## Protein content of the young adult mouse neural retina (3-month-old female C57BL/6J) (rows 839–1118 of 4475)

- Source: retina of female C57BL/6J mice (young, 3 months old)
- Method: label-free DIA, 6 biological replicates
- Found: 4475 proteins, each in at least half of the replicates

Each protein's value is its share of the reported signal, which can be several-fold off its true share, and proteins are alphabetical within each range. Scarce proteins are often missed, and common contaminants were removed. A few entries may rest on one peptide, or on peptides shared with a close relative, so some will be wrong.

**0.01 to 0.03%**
Aars1; Acad9; Acot13; Acsl3; Actr2; Add3; Adsl; Ahnak2; Aip; Aldh3a2; Aldh6a1; Alg2; Ank2.
Anxa7; Ap3b2; Ap3s1; Apoa1; Aqp4; Arf4; Arl6; Arl6ip5; Arl8a; Arpc1a; Arpc2; Arpc3; Arpc5l.
Asl; Ass1; Atic; Atp6ap1; Atp6v1f; Bbs9; Bcat1; Blvra; Bub3; Bzw2; C1qbp; Cadm3; Camk2b.
Camkv; Caprin1; Capza1; Cd44; Cdc42ep4; Cdh2; Cdipt; Celf2; Chtop; Ckap4; Clic1; Cnpy2; Cntn1.
Comtd1; Copb1; Copb2; Cops2; Cops6; Cops7a; Cops8; Cpne6; Crk; Cryba4; Crybb1; Crygc; Cryz.
Csrp1; Ctbp1; Ctnnb1; Cul3; Cyb5b; Cyb5r3; Dctn1; Ddb1; Ddost; Ddx19b; Ddx3x; Dmxl2; Dnajc6.
Dnajc8; Dnajc9; Dpp3; Dr1; Dtd1; Dusp3; Dynlrb1; Echs1; Eif3l; Eif4a3; Ephx2; Erh; Erp29.
Farsb; Fasn; Fbl; Fhl1; Fkbp3; G3bp2; Gad1; Gars1; Gbe1; Gmfb; Gna11; Gnai1; Gorasp2.
Gpatch11; Gphn; Gps1; Gsk3b; Gsr; Gtf2i; Gtpbp1; Hadhb; Hagh; Hdgfl2; Hint2; Hmga1; Hnrnpdl.
Hnrnph2; Hnrnpll; Hnrnpul1; Hspa12b; Hspa2; Hyou1; Iars2; Idh2; Igsf8; Ipo5; Kras; Lin7a; Luc7l3.
Lyar; Lypla2; Macrod1; Mapk1; Mapre1; Me2; Mtco1; Mtnd1; Myh9; Myl12a; Myo5a; Nae1; Nars1.
Nceh1; Ndufa1; Ndufa5; Ndufab1; Ndufb11; Ndufb3; Ndufb5; Ndufs6; Nebl; Nedd4; Negr1; Nfasc; Nif3l1.
Nipsnap1; Nrcam; Nucb1; Nucks1; Nudc; Nutf2; Nxf1; Ogdhl; Pa2g4; Pacsin2; Pak2; Pdap1; Pdk3.
Pfkm; Pgp; Phyhipl; Pnp; Ppid; Ppme1; Ppp1cc; Ppp2r2a; Ppp2r5d; Ppp2r5e; Ppp3ca; Ppp5c; Praf2.
Prep; Prkacb; Prmt1; Prps1; Prpsap2; Psmc3; Psmc4; Psmc6; Psmd1; Psmd11; Psmd2; Psmd3; Psmd5.
Pspc1; Ptgds; Puf60; Pycr3; Rab35; Rab6b; Rala; Raly; Rbbp9; Rbm3; Rbp1; Reep5; Rheb.
Rhot1; Rnh1; Rnps1; RO60; Rph3a; Rpl17; Rpl18a; Rpl28; Rpl30; Rpl36; Rpl38; Rpl9; Rpn1.
Rps19; Rps21; Rps29; Ruvbl1; Samm50; Septin2; Septin4; Septin6; Septin8; Serbp1; Sf1; Sf3a1; Sgta.
Sh3bgrl; Sh3bgrl3; Sirpa; Slc38a3; Smarcc2; Sncg; Snrnp70; Snrpa; Snrpa1; Snrpb2; Snrpc; Snrpg; Snu13.
Sorbs2; Sri; Srp14; Srsf10; Stoml2; Tfg; Thop1; Tmed10; Tmed2; Tmed9; Tmem65; Tmx2; Tnpo1.
Tollip; Tomm20; Tpd52; Tppp3; Trmt112; Ttr; U2af1; U2af2; Uba2; Ube2l3; Ube2m; Ubqln2; Vapb.
Vat1; Vps26b; Vps29; Xpnpep1; Xpo1; Yars1; Znf385a.